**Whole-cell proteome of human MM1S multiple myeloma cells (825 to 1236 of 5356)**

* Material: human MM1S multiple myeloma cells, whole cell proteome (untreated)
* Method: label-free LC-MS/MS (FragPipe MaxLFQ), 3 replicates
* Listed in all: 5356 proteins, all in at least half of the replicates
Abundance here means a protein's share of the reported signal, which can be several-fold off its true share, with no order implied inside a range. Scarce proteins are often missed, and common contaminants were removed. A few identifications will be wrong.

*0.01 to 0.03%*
Symbol,Protein
ABCF1,ATP-binding cassette sub-family F member 1
ABRACL,Costars family protein ABRACL
ACAA2,"3-ketoacyl-CoA thiolase, mitochondrial"
ACADM,"Medium-chain specific acyl-CoA dehydrogenase, mitochondrial"
ACADVL,"Very long-chain specific acyl-CoA dehydrogenase, mitochondrial"
ACIN1,Apoptotic chromatin condensation inducer in the nucleus
ACOT13,Acyl-coenzyme A thioesterase 13
ACSL4,Long-chain-fatty-acid--CoA ligase 4
ACTL6A,Actin-like protein 6A
ACTR1A,Alpha-centractin
ACTR1B,Beta-centractin
ADAR,Double-stranded RNA-specific adenosine deaminase
ADSL,Adenylosuccinate lyase
ADSS2,Adenylosuccinate synthetase isozyme 2
AGTRAP,Type-1 angiotensin II receptor-associated protein
AHNAK,Neuroblast differentiation-associated protein AHNAK
AIMP1,Aminoacyl tRNA synthase complex-interacting multifunctional protein 1
AK3,"GTP:AMP phosphotransferase AK3, mitochondrial"
ALDH9A1,4-trimethylaminobutyraldehyde dehydrogenase
ANXA7,Annexin A7
AP1B1,AP-1 complex subunit beta-1
AP1M1,AP-1 complex subunit mu-1
AP2A1,AP-2 complex subunit alpha-1
AP3D1,AP-3 complex subunit delta-1
APEH,Acylamino-acid-releasing enzyme
APMAP,Adipocyte plasma membrane-associated protein
ARF4,ADP-ribosylation factor 4
ARF6,ADP-ribosylation factor 6
ARFGEF2,Brefeldin A-inhibited guanine nucleotide-exchange protein 2
ARHGAP45,Rho GTPase-activating protein 45
ARL1,ADP-ribosylation factor-like protein 1
ARMC1,Armadillo repeat-containing protein 1
ARPC5L,Actin-related protein 2/3 complex subunit 5-like protein
ATAD3A,ATPase family AAA domain-containing protein 3A
ATG3,Ubiquitin-like-conjugating enzyme ATG3
ATP2A2,Sarcoplasmic/endoplasmic reticulum calcium ATPase 2
ATP5PB,"ATP synthase peripheral stalk subunit b, mitochondrial"
ATP6V1B2,"V-type proton ATPase subunit B, brain isoform"
ATP6V1E1,V-type proton ATPase subunit E 1
BAX,Apoptosis regulator BAX
BCAT2,"Branched-chain-amino-acid aminotransferase, mitochondrial"
BCCIP,BRCA2 and CDKN1A-interacting protein
BCKDK,Branched-chain alpha-ketoacid dehydrogenase kinase
BID,BH3-interacting domain death agonist
BLVRB,Flavin reductase (NADPH)
BRIX1,Ribosome biogenesis protein BRX1 homolog
BST2,Bone marrow stromal antigen 2
BTF3L4,Transcription factor BTF3 homolog 4
BUB3,Mitotic checkpoint protein BUB3
C12orf57,Protein C10
CAD,Multifunctional protein CAD
CAPNS1,Calpain small subunit 1
CAPRIN1,Caprin-1
CARS1,"Cysteine--tRNA ligase, cytoplasmic"
CASP8,Caspase-8
CBX5,Chromobox protein homolog 5
CCDC47,PAT complex subunit CCDC47
CCL3L1,C-C motif chemokine 3-like 1
CD47,Leukocyte surface antigen CD47
CD9,CD9 antigen
CDK5,Cyclin-dependent kinase 5
CDK5RAP3,CDK5 regulatory subunit-associated protein 3
CERS2,Ceramide synthase 2
CHCHD3,MICOS complex subunit MIC19
CHID1,Chitinase domain-containing protein 1
CKAP5,Cytoskeleton-associated protein 5
CLINT1,Clathrin interactor 1
CLNS1A,Methylosome subunit pICln
CLPX,"ATP-dependent clpX-like chaperone, mitochondrial"
CLTA,Clathrin light chain A
COA6,Cytochrome c oxidase assembly factor 6 homolog
COPZ1,Coatomer subunit zeta-1
COX5B,"Cytochrome c oxidase subunit 5B, mitochondrial"
COX6A1,"Cytochrome c oxidase subunit 6A1, mitochondrial"
CPNE1,Copine-1
CPSF6,Cleavage and polyadenylation specificity factor subunit 6
CSNK2A1,Casein kinase II subunit alpha
CTSA,Lysosomal protective protein
CTSB,Cathepsin B
CTSC,Dipeptidyl peptidase 1
CUL2,Cullin-2
CUTA,Protein CutA
CYB5R3,NADH-cytochrome b5 reductase 3
CYC1,"Cytochrome c1, heme protein, mitochondrial"
CYFIP2,Cytoplasmic FMR1-interacting protein 2
DARS1,"Aspartate--tRNA ligase, cytoplasmic"
DCK,Deoxycytidine kinase
DCPS,m7GpppX diphosphatase
DCTN1,Dynactin subunit 1
DCTN2,Dynactin subunit 2
DCUN1D1,DCN1-like protein 1
DDAH1,"N(G),N(G)-dimethylarginine dimethylaminohydrolase 1"
DDB1,DNA damage-binding protein 1
DDRGK1,DDRGK domain-containing protein 1
DDX18,ATP-dependent RNA helicase DDX18
DEPTOR,DEP domain-containing mTOR-interacting protein
DLST,"Dihydrolipoyllysine-residue succinyltransferase component of 2-oxoglutarate dehydrogenase complex, mitochondrial"
DNAJA1,DnaJ homolog subfamily A member 1
DNAJA2,DnaJ homolog subfamily A member 2
DNAJC9,DnaJ homolog subfamily C member 9
DNM1L,Dynamin-1-like protein
DNMT1,DNA (cytosine-5)-methyltransferase 1
DNPEP,Aspartyl aminopeptidase
DRG1,Developmentally-regulated GTP-binding protein 1
DSG2,Desmoglein-2
DYNLL1,"Dynein light chain 1, cytoplasmic"
ECH1,"Delta(3,5)-Delta(2,4)-dienoyl-CoA isomerase, mitochondrial"
ECPAS,Proteasome adapter and scaffold protein ECM29
EDF1,Endothelial differentiation-related factor 1
EEF1E1,Eukaryotic translation elongation factor 1 epsilon-1
EIF2AK2,"Interferon-induced, double-stranded RNA-activated protein kinase"
EIF2S2,Eukaryotic translation initiation factor 2 subunit 2
EIF3G,Eukaryotic translation initiation factor 3 subunit G
EIF3I,Eukaryotic translation initiation factor 3 subunit I
EIF4A2,Eukaryotic initiation factor 4A-II
EIF4G2,Eukaryotic translation initiation factor 4 gamma 2
EIF6,Eukaryotic translation initiation factor 6
ELMO1,Engulfment and cell motility protein 1
EMG1,Ribosomal RNA small subunit methyltransferase NEP1
EML4,Echinoderm microtubule-associated protein-like 4
ENOPH1,Enolase-phosphatase E1
ERAP1,Endoplasmic reticulum aminopeptidase 1
ERO1A,ERO1-like protein alpha
ESYT1,Extended synaptotagmin-1
EVI2B,Protein EVI2B
EWSR1,RNA-binding protein EWS
EXOC4,Exocyst complex component 4
F11R,Junctional adhesion molecule A
FAM120A,Constitutive coactivator of PPAR-gamma-like protein 1
FAM162A,Protein FAM162A
FAM3C,Protein FAM3C
FARSA,Phenylalanine--tRNA ligase alpha subunit
FKBP3,Peptidyl-prolyl cis-trans isomerase FKBP3
FLII,Protein flightless-1 homolog
FLOT2,Flotillin-2
FXR1,RNA-binding protein FXR1
G6PD,Glucose-6-phosphate 1-dehydrogenase
GALK1,Galactokinase
GBF1,Golgi-specific brefeldin A-resistance guanine nucleotide exchange factor 1
GCN1,Stalled ribosome sensor GCN1
GFM1,"Elongation factor G, mitochondrial"
GLOD4,Glyoxalase domain-containing protein 4
GM2A,Ganglioside GM2 activator
GORASP2,Golgi reassembly-stacking protein 2
GRK2,Beta-adrenergic receptor kinase 1
GSR,"Glutathione reductase, mitochondrial"
GSTK1,Glutathione S-transferase kappa 1
GTPBP4,GTP-binding protein 4
H3-3A,Histone H3.3
HARS1,"Histidine--tRNA ligase, cytoplasmic"
HCFC1,Host cell factor 1
HDGFL2,Hepatoma-derived growth factor-related protein 2
HECTD4,Probable E3 ubiquitin-protein ligase HECTD4
HIBCH,"3-hydroxyisobutyryl-CoA hydrolase, mitochondrial"
HLA-C,"HLA class I histocompatibility antigen, C alpha chain"
HLA-DRB1,"HLA class II histocompatibility antigen, DRB1 beta chain"
HMGA1,High mobility group protein HMG-I/HMG-Y
HMGB3,High mobility group protein B3
HMOX2,Heme oxygenase 2
HNRNPUL1,Heterogeneous nuclear ribonucleoprotein U-like protein 1
HPCAL1,Hippocalcin-like protein 1
HSDL2,Hydroxysteroid dehydrogenase-like protein 2
HYPK,Huntingtin-interacting protein K
IARS2,"Isoleucine--tRNA ligase, mitochondrial"
IDH1,Isocitrate dehydrogenase [NADP] cytoplasmic
IDH3A,"Isocitrate dehydrogenase [NAD] subunit alpha, mitochondrial"
IDI1,Isopentenyl-diphosphate Delta-isomerase 1
IER3IP1,Immediate early response 3-interacting protein 1
IL16,Pro-interleukin-16
IPO7,Importin-7
IPO9,Importin-9
IST1,IST1 homolog
JPT1,Jupiter microtubule associated homolog 1
KARS1,Lysine--tRNA ligase
KNL1,Outer kinetochore KNL1 complex subunit KNL1
KPNA6,Importin subunit alpha-7
LASP1,LIM and SH3 domain protein 1
LGMN,Legumain
LMNA,Prelamin-A/C
LMNB2,Lamin-B2
LPXN,Leupaxin
LRCH3,DISP complex protein LRCH3
LSM4,U6 snRNA-associated Sm-like protein LSm4
LSS,Lanosterol synthase
LUC7L3,Luc7-like protein 3
LYPLA1,Acyl-protein thioesterase 1
MAGOHB,Protein mago nashi homolog 2
MAGT1,Dolichyl-diphosphooligosaccharide--protein glycosyltransferase subunit MAGT1
MAT2B,Methionine adenosyltransferase 2 subunit beta
MCM2,DNA replication licensing factor MCM2
ME2,"NAD-dependent malic enzyme, mitochondrial"
MESD,LRP chaperone MESD
MGST3,"Glutathione S-transferase 3, mitochondrial"
MICOS13,MICOS complex subunit MIC13
MPC2,Mitochondrial pyruvate carrier 2
MRM1,"rRNA methyltransferase 1, mitochondrial"
MRPL19,Large ribosomal subunit protein bL19m
MSRA,Mitochondrial peptide methionine sulfoxide reductase
MTCH2,Mitochondrial carrier homolog 2
MTHFD1,"C-1-tetrahydrofolate synthase, cytoplasmic"
MTX2,Metaxin-2
MYCBP,c-Myc-binding protein
MYG1,MYG1 exonuclease
MYO18A,Unconventional myosin-XVIIIa
NAA15,"N-alpha-acetyltransferase 15, NatA auxiliary subunit"
NAE1,NEDD8-activating enzyme E1 regulatory subunit
NAPA,Alpha-soluble NSF attachment protein
NAT10,RNA cytidine acetyltransferase
NCBP1,Nuclear cap-binding protein subunit 1
NCLN,BOS complex subunit NCLN
NDRG1,Protein NDRG1
NDUFA13,NADH dehydrogenase [ubiquinone] 1 alpha subcomplex subunit 13
NDUFA4,Cytochrome c oxidase subunit NDUFA4
NDUFA5,NADH dehydrogenase [ubiquinone] 1 alpha subcomplex subunit 5
NDUFA8,NADH dehydrogenase [ubiquinone] 1 alpha subcomplex subunit 8
NDUFAF4,NADH dehydrogenase [ubiquinone] 1 alpha subcomplex assembly factor 4
NDUFB11,"NADH dehydrogenase [ubiquinone] 1 beta subcomplex subunit 11, mitochondrial"
NDUFB5,"NADH dehydrogenase [ubiquinone] 1 beta subcomplex subunit 5, mitochondrial"
NDUFS1,"NADH-ubiquinone oxidoreductase 75 kDa subunit, mitochondrial"
NDUFS2,"NADH dehydrogenase [ubiquinone] iron-sulfur protein 2, mitochondrial"
NDUFS7,"NADH dehydrogenase [ubiquinone] iron-sulfur protein 7, mitochondrial"
NDUFV2,"NADH dehydrogenase [ubiquinone] flavoprotein 2, mitochondrial"
NELFCD,Negative elongation factor C/D
NIFK,MKI67 FHA domain-interacting nucleolar phosphoprotein
NMT1,Glycylpeptide N-tetradecanoyltransferase 1
NOMO2,BOS complex subunit NOMO2
NPM3,Nucleoplasmin-3
NSDHL,"Sterol-4-alpha-carboxylate 3-dehydrogenase, decarboxylating"
NSFL1C,NSFL1 cofactor p47
NSUN2,RNA cytosine C(5)-methyltransferase NSUN2
NUDC,Nuclear migration protein nudC
NUDT2,Bis(5'-nucleosyl)-tetraphosphatase [asymmetrical]
NUMA1,Nuclear mitotic apparatus protein 1
NUP133,Nuclear pore complex protein Nup133
NUP188,Nucleoporin NUP188
NUP58,Nucleoporin p58/p45
OAT,"Ornithine aminotransferase, mitochondrial"
OGDH,2-oxoglutarate dehydrogenase complex component E1
OSTF1,Osteoclast-stimulating factor 1
PABPC1,Polyadenylate-binding protein 1
PAFAH1B2,Platelet-activating factor acetylhydrolase IB subunit alpha2
PAK2,Serine/threonine-protein kinase PAK 2
PAPSS1,Bifunctional 3'-phosphoadenosine 5'-phosphosulfate synthase 1
PCMT1,Protein-L-isoaspartate(D-aspartate) O-methyltransferase
PCNP,PEST proteolytic signal-containing nuclear protein
PCYT1A,Choline-phosphate cytidylyltransferase A
PDAP1,28 kDa heat- and acid-stable phosphoprotein
PDCD11,Protein RRP5 homolog
PDK1,"[Pyruvate dehydrogenase (acetyl-transferring)] kinase isozyme 1, mitochondrial"
PEA15,Astrocytic phosphoprotein PEA-15
PEF1,Peflin
PFAS,Phosphoribosylformylglycinamidine synthase
PFDN4,Prefoldin subunit 4
PFKM,"ATP-dependent 6-phosphofructokinase, muscle type"
PGM1,Phosphoglucomutase-1
PGRMC1,Membrane-associated progesterone receptor component 1
PGRMC2,Membrane-associated progesterone receptor component 2
PIN1,Peptidyl-prolyl cis-trans isomerase NIMA-interacting 1
PM20D2,Xaa-Arg dipeptidase
PMPCB,Mitochondrial-processing peptidase subunit beta
PNN,Pinin
PNPT1,"Polyribonucleotide nucleotidyltransferase 1, mitochondrial"
POLDIP2,Polymerase delta-interacting protein 2
POLR2C,DNA-directed RNA polymerase II subunit RPB3
PON2,Serum paraoxonase/arylesterase 2
PPID,Peptidyl-prolyl cis-trans isomerase D
PPIE,Peptidyl-prolyl cis-trans isomerase E
PPIF,"Peptidyl-prolyl cis-trans isomerase F, mitochondrial"
PPP1CA,Serine/threonine-protein phosphatase PP1-alpha catalytic subunit
PPP1R12A,Protein phosphatase 1 regulatory subunit 12A
PPP1R14B,Protein phosphatase 1 regulatory subunit 14B
PPP2R2A,Serine/threonine-protein phosphatase 2A 55 kDa regulatory subunit B alpha isoform
PREB,Guanine nucleotide-exchange factor SEC12
PRKACA,cAMP-dependent protein kinase catalytic subunit alpha
PRKAR1A,cAMP-dependent protein kinase type I-alpha regulatory subunit
PRPF19,Pre-mRNA-processing factor 19
PRPF31,U4/U6 small nuclear ribonucleoprotein Prp31
PRRC1,Protein PRRC1
PSMA1,Proteasome subunit alpha type-1
PSMA3,Proteasome subunit alpha type-3
PSMB6,Proteasome subunit beta type-6
PSMB7,Proteasome subunit beta type-7
PSMB8,Proteasome subunit beta type-8
PSMC5,26S proteasome regulatory subunit 8
PSMC6,26S proteasome regulatory subunit 10B
PSMD4,26S proteasome non-ATPase regulatory subunit 4
PSPC1,Paraspeckle component 1
PTK2B,Protein-tyrosine kinase 2-beta
PUF60,Poly(U)-binding-splicing factor PUF60
PYCARD,Apoptosis-associated speck-like protein containing a CARD
PYCR1,"Pyrroline-5-carboxylate reductase 1, mitochondrial"
PYCR2,Pyrroline-5-carboxylate reductase 2
QARS1,Glutamine--tRNA ligase
RAB14,Ras-related protein Rab-14
RAD23A,UV excision repair protein RAD23 homolog A
RARS1,"Arginine--tRNA ligase, cytoplasmic"
RBM3,RNA-binding protein 3
RBM39,RNA-binding protein 39
RCC1,Regulator of chromosome condensation
RDX,Radixin
REEP5,Receptor expression-enhancing protein 5
RNH1,Ribonuclease inhibitor
RNPEP,Aminopeptidase B
RO60,RNA-binding protein RO60
RPA1,Replication protein A 70 kDa DNA-binding subunit
RPL36AL,Ribosomal protein eL42-like
RPL37A,Large ribosomal subunit protein eL43
RPS29,Small ribosomal subunit protein uS14
RTN4,Reticulon-4
SAE1,SUMO-activating enzyme subunit 1
SAMHD1,Deoxynucleoside triphosphate triphosphohydrolase SAMHD1
SAMM50,Sorting and assembly machinery component 50 homolog
SAP18,Histone deacetylase complex subunit SAP18
SARNP,SAP domain-containing ribonucleoprotein
SARS1,"Serine--tRNA ligase, cytoplasmic"
SCP2,Sterol carrier protein 2
SDC1,Syndecan-1
SEC11A,Signal peptidase complex catalytic subunit SEC11A
SEC13,Protein SEC13 homolog
SEC22B,Vesicle-trafficking protein SEC22b
SEC24C,Protein transport protein Sec24C
SEC31A,Protein transport protein Sec31A
SEC61A1,Protein transport protein Sec61 subunit alpha isoform 1
SEPHS1,"Selenide, water dikinase 1"
SEPTIN1,Septin-1
SEPTIN11,Septin-11
SEPTIN2,Septin-2
SEPTIN6,Septin-6
SEPTIN9,Septin-9
SF3A1,Splicing factor 3A subunit 1
SF3A2,Splicing factor 3A subunit 2
SF3A3,Splicing factor 3A subunit 3
SF3B2,Splicing factor 3B subunit 2
SF3B6,Splicing factor 3B subunit 6
SGTA,Small glutamine-rich tetratricopeptide repeat-containing protein alpha
SH3BGRL,Adapter SH3BGRL
SLC25A11,Mitochondrial 2-oxoglutarate/malate carrier protein
SLIRP,"SRA stem-loop-interacting RNA-binding protein, mitochondrial"
SMARCA2,SWI/SNF-related matrix-associated actin-dependent regulator of chromatin subfamily A member 2
SMARCC2,SWI/SNF complex subunit SMARCC2
SMC2,Structural maintenance of chromosomes protein 2
SMC3,Structural maintenance of chromosomes protein 3
SMNDC1,Survival of motor neuron-related-splicing factor 30
SNRNP200,U5 small nuclear ribonucleoprotein 200 kDa helicase
SNRPB,Small nuclear ribonucleoprotein-associated proteins B and B'
SNRPF,Small nuclear ribonucleoprotein F
SNRPG,Small nuclear ribonucleoprotein G
SQSTM1,Sequestosome-1
SRI,Sorcin
SRP68,Signal recognition particle subunit SRP68
SRPRB,Signal recognition particle receptor subunit beta
SRRT,Serrate RNA effector molecule homolog
SRSF11,Serine/arginine-rich splicing factor 11
SRSF6,Serine/arginine-rich splicing factor 6
SSRP1,FACT complex subunit SSRP1
STAT2,Signal transducer and activator of transcription 2
STK4,Serine/threonine-protein kinase 4
STRAP,Serine-threonine kinase receptor-associated protein
STX7,Syntaxin-7
SUMF2,Inactive C-alpha-formylglycine-generating enzyme 2
SUN2,SUN domain-containing protein 2
SUPT16H,FACT complex subunit SPT16
SUPT5H,Transcription elongation factor SPT5
TAPBP,Tapasin
TBL2,Transducin beta-like protein 2
TFRC,Transferrin receptor protein 1
THOC2,THO complex subunit 2
THRAP3,Thyroid hormone receptor-associated protein 3
TIMM13,Mitochondrial import inner membrane translocase subunit Tim13
TIMM50,Mitochondrial import inner membrane translocase subunit TIM50
TIPRL,TIP41-like protein
TK1,"Thymidine kinase, cytosolic"
TM9SF3,Transmembrane 9 superfamily member 3
TMED7,Transmembrane emp24 domain-containing protein 7
TMEM43,Transmembrane protein 43
TMOD3,Tropomodulin-3
TMX3,Protein disulfide-isomerase TMX3
TNFAIP8,Tumor necrosis factor alpha-induced protein 8
TNPO1,Transportin-1
TNPO3,Transportin-3
TOMM22,Mitochondrial import receptor subunit TOM22 homolog
TOMM70,Mitochondrial import receptor subunit TOM70
TOP2B,DNA topoisomerase 2-beta
TOR1AIP1,Torsin-1A-interacting protein 1
TPD52L2,Tumor protein D54
TSN,Translin
TSR1,Pre-rRNA-processing protein TSR1 homolog
TTLL12,Tubulin--tyrosine ligase-like protein 12
TWF2,Twinfilin-2
TXNDC17,Thioredoxin domain-containing protein 17
TXNL1,Thioredoxin-like protein 1
TXNRD1,"Thioredoxin reductase 1, cytoplasmic"
UBA2,SUMO-activating enzyme subunit 2
UBA5,Ubiquitin-like modifier-activating enzyme 5
UBE2H,Ubiquitin-conjugating enzyme E2 H
UBE2K,Ubiquitin-conjugating enzyme E2 K
UBQLN1,Ubiquilin-1
UBR4,E3 ubiquitin-protein ligase UBR4
UCHL3,Ubiquitin carboxyl-terminal hydrolase isozyme L3
UFC1,Ubiquitin-fold modifier-conjugating enzyme 1
UFL1,E3 UFM1-protein ligase 1
UFSP2,Ufm1-specific protease 2
UNC93B1,Protein unc-93 homolog B1
UQCRB,Cytochrome b-c1 complex subunit 7
USO1,General vesicular transport factor p115
USP7,Ubiquitin carboxyl-terminal hydrolase 7
VPS29,Vacuolar protein sorting-associated protein 29
WAS,Actin nucleation-promoting factor WAS
XPO7,Exportin-7
XPOT,Exportin-T
YKT6,Synaptobrevin homolog YKT6
ZNF207,BUB3-interacting and GLEBS motif-containing protein ZNF207